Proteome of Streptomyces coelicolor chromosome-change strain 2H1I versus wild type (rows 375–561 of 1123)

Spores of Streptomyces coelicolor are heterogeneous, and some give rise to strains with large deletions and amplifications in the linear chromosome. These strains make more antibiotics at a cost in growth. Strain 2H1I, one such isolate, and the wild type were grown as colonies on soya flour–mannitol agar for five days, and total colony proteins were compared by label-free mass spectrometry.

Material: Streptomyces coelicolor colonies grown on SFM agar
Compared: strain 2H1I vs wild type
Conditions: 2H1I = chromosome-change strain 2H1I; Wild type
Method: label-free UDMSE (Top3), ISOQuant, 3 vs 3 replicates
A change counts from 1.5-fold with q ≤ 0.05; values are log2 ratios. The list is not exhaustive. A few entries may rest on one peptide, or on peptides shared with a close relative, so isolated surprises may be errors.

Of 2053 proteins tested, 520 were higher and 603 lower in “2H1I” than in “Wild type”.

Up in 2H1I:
ABC-type xenobiotic transporter (SCO4963): +2.2; UvrD-like helicase ATP-binding domain-containing protein (SCO5439): +2.2; SCO6099: +2.2; Two-component sensor (SCO0203): +2.2; Pyridoxal 5'-phosphate synthase subunit PdxS (pdxS): +2.2; SCO6097: +2.2; Acetyltransferase (SCO1624): +2.2; SCO5796: +2.1; Dihydroxy-acid dehydratase (ilvD): +2.1; Thioredoxin 1 (trxA): +2.1; Phage tail sheath family protein (SCO4253): +2.1; Probable branched-chain-amino-acid aminotransferase (ilvE): +2.1; DUF2252 domain-containing protein (SCO2065): +2.1; Secreted protein (SCO0297): +2.1.
Probable transcriptional regulator (SCO0289): +2.1; histidine kinase (SCO3119): +2.1; aminodeoxychorismate lyase (SCO1546): +2.0; D-amino-acid oxidase (dao): +2.0; SCO6834: +2.0; Uncharacterized protein (SCO2634): +2.0; Transaldolase 1 (tal1): +2.0; Uncharacterized protein (SCO2593): +2.0; Secreted protein (SCO6276): +2.0; Pyridoxamine 5'-phosphate oxidase family protein (SCO1361): +2.0; Acetyltransferase (SCO3006): +1.9; Short chain oxidoreductase (Putative secreted protein) (SCO0331): +1.9; Formate dehydrogenase (SCO2004): +1.9; Polyprenyl diphosphate synthase (SCO4583): +1.9.
Sugar-binding receptor (SCO2404): +1.9; Coproheme decarboxylase (chdC): +1.9; SCO2882: +1.9; Secreted protein (SCO2591): +1.9; Integral membrane transport protein (SCO4031): +1.9; Acetyl-coa acetyltransferase (Thiolase) (SCO6027): +1.9; assimilatory sulfite reductase (ferredoxin) (SCO6102): +1.9; Sugar-binding lipoprotein (SCO7013): +1.9; Radical SAM protein (SCO6148): +1.9; 6-phosphogluconate dehydrogenase (SCO3877): +1.9; SCO4684: +1.9; Exopolysaccharide phosphotransferase SCO2594 (SCO2594): +1.9; uroporphyrinogen-III C-methyltransferase (SCO3317): +1.8; Secreted protein (SCO6811): +1.8.
SCO4164: +1.8; ATP/GTP binding protein (SCO4316): +1.8; Aldehyde dehydrogenase (SCO5679): +1.8; Glutamate--cysteine ligase (SCO1373): +1.8; SCO2183: +1.8; RHS repeat-associated core domain-containing protein (SCO6220): +1.8; MIP18 family-like domain-containing protein (SCO0258): +1.8; FAD-dependent oxidoreductase (SCO5857): +1.8; Sporulation protein (SCO0247): +1.7; Serine protease (Putative secreted protein) (SCO2637): +1.7; 3-isopropylmalate dehydrogenase (leuB): +1.7; Probable adenylyltransferase/sulfurtransferase MoeZ (SCO5178): +1.7; Secreted protein (SCO6104): +1.7; Solute-binding protein (SCO6009): +1.7.
Chaperone (SCO7523): +1.7; Racemase (SCO6730): +1.7; Pyridoxal 5'-phosphate synthase subunit PdxT (pdxT): +1.7; Pyridoxamine 5'-phosphate oxidase N-terminal domain-containing protein (SCO1571): +1.7; Secreted protein (SCO1138): +1.6; Transcriptional regulator (SCO5405): +1.6; Peptidase E (SCO0277): +1.6; Carboxymuconolactone decarboxylase-like domain-containing protein (SCO2885): +1.6; Fatty acid oxidation complex alpha-subunit (SCO6026): +1.6; Chorismate dehydratase (mqnA): +1.6; 3-isopropylmalate dehydratase small subunit (leuD): +1.6; Alkyl hydroperoxide reductase E (SCO2369): +1.6; SCO5077: +1.6; SCO2640: +1.5.
Actinorhodin polyketide dimerase (actVB): +1.5; Prolyl aminopeptidase (SCO0805): +1.5; Membrane protein (SCO2887): +1.5; Aldehyde dehydrogenase (SCO1706): +1.5; Hydrolase (SCO0748): +1.5; Protease (SCO4157): +1.5; Oxidoreductase (SCO0276): +1.5; Membrane protein (SCO2067): +1.5; Secreted protein (SCO4472): +1.5; ABC transporter ATP-binding protein (SCO3089): +1.5.

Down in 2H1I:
AsnC-family transcriptional regulatory protein (SCO1425): -2.3; carbonic anhydrase (SCO3721): -2.3; DUF5667 domain-containing protein (SCO3324): -2.3; Peptide deformylase 4 (def4): -2.3; 2-deoxy-scyllo-inosamine dehydrogenase (SCO3477): -2.3; Uncharacterized protein (SCO7102): -2.3; SCO3540: -2.3; Phosphate import ATP-binding protein PstB (pstB): -2.3; Methyltransferase domain-containing protein (SCO6549): -2.3; HTH-type transcriptional regulator MalR (malR): -2.3.
SCO5116: -2.3; Isopentenyl-diphosphate Delta-isomerase (idi): -2.3; Secreted protein (SCO5995): -2.3; SCO4077: -2.2; Hydrolase (SCO5466): -2.2; SCO4325: -2.2; Transposase (putative) YhgA-like domain-containing protein (SCO4545): -2.2; Pyridoxamine 5'-phosphate oxidase N-terminal domain-containing protein (SCO1156): -2.2; Lipoprotein (SCO2275): -2.2; FAD-dependent oxidoreductase 2 FAD-binding domain-containing protein (SCO7304): -2.1.
Alpha-mannosidase (SCO0948): -2.1; SCO5115: -2.1; Adenylosuccinate lyase (SCO6476): -2.1; Helix-turn-helix domain-containing protein (SCO3328): -2.1; Uncharacterized protein (SCO2138): -2.1; Secreted protein (SCO5797): -2.1; Argininosuccinate synthase (argG): -2.1; Phosphate-specific transport system accessory protein PhoU (SCO4228): -2.0; Hydrolase (SCO0740): -2.0; Integral membrane protein (SCO3288): -2.0.
SCO6497: -2.0; Membrane protein (SCO2520): -2.0; TetR-family transcriptional regulatory protein (SCO4421): -2.0; Urease subunit alpha 1 (ureC1): -2.0; Secreted hydrolase (SCO1968): -2.0; Secreted protein (SCO5798): -1.9; Pirin family protein (SCO0881): -1.9; Integral membrane protein (SCO4854): -1.9; Uncharacterized protein (SCO2524): -1.9; SCO2758: -1.9.
Lipoprotein (SCO3999): -1.9; Secreted protein (SCO0615): -1.9; BlaI/MecI/CopY family transcriptional regulator (SCO3377): -1.9; WYL domain-containing protein (SCO1637): -1.9; SCO0648: -1.9; GP-PDE domain-containing protein (SCO5661): -1.9; Uncharacterized protein (SCO2521): -1.9; WYL domain-containing protein (SCO1636): -1.9; SCO4779: -1.9; Class I SAM-dependent methyltransferase (SCO4873): -1.9.
Xylose isomerase-like TIM barrel domain-containing protein (SCO2754): -1.8; Phosphodiesterase (SCO1090): -1.8; Bacterial bifunctional deaminase-reductase C-terminal domain-containing protein (SCO2813): -1.8; Secreted protein (SCO2892): -1.8; Urease subunit beta (ureB): -1.8; SCO4142: -1.8; Epimerase (SCO3326): -1.8; Spore-associated protein A (sapA): -1.8; Membrane protein (SCO6631): -1.8; ATP-grasp domain-containing protein (SCO6437): -1.8.
RNA polymerase sigma factor (SCO4908): -1.7; SCO2770: -1.7; SCO6501: -1.7; SCO6408: -1.7; Aldehyde dehydrogenase (SCO1612): -1.7; SCO4566: -1.7; RCK C-terminal domain-containing protein (SCO5783): -1.7; Phosphorylase (SCO3463): -1.7; Adenine phosphoribosyltransferase (apt): -1.7; Secreted protein (SCO1048): -1.7.
Uncharacterized protein (SCO3538): -1.7; ATP/GTP binding protein (SCO5275): -1.7; Probable peptidase (SCO4108): -1.7; Dehydrogenase (SCO1611): -1.6; Large membrane protein (SCO3289): -1.6; Oxidoreductase (SCO2397): -1.6; Mut-like protein (SCO1013): -1.6; NADH-quinone oxidoreductase subunit H (nuoH): -1.6; Glyoxalase/fosfomycin resistance/dioxygenase domain-containing protein (SCO6983): -1.6; Pirin family protein (SCO2385): -1.6.
SCO4571: -1.6.

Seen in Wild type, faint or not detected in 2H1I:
Aminopeptidase N (SCO5795): 3/3 replicates; Decarboxylase (SCO2823): 3/3 replicates; VOC domain-containing protein (SCO7267): 3/3 replicates; MarR-family transcriptional regulator (SCO4122): 3/3 replicates; Nucleotidyltransferase (SCO1931): 3/3 replicates; Pyridine nucleotide-disulfide oxidoreductase domain-containing protein 2 (SCO7241): 3/3 replicates; SCO2748: 3/3 replicates; Fe-S cluster assembly protein HesB (SCO4047): 3/3 replicates; Lipase (SCO7131): 3/3 replicates.
Alanine racemase N-terminal domain-containing protein (SCO1609): 3/3 replicates; D-hydantoinase (hyuA): 3/3 replicates; GlcNAc-PI de-N-acetylase (SCO7632): 3/3 replicates; Membrane protein (SCO5530): 3/3 replicates; SCO6832: 3/3 replicates; Polyketide synthase (SCO7221): 3/3 replicates; Lipoprotein (SCO6040): 3/3 replicates; Oxidoreductase (SCO0739): 3/3 replicates; DUF4232 domain-containing protein (SCO3310): 3/3 replicates.
Hydrolase (SCO4422): 3/3 replicates; TetR-family transcriptional regulator (SCO5209): 3/3 replicates; HTH cro/C1-type domain-containing protein (SCO6629): 3/3 replicates; YCII-related domain-containing protein (SCO4756): 3/3 replicates; NAD kinase 1 (nadK1): 3/3 replicates; protein-serine/threonine phosphatase (SCO7320): 3/3 replicates; DNA primase/polymerase bifunctional N-terminal domain-containing protein (SCO4398): 3/3 replicates; Dehydrogenase (SCO6496): 3/3 replicates.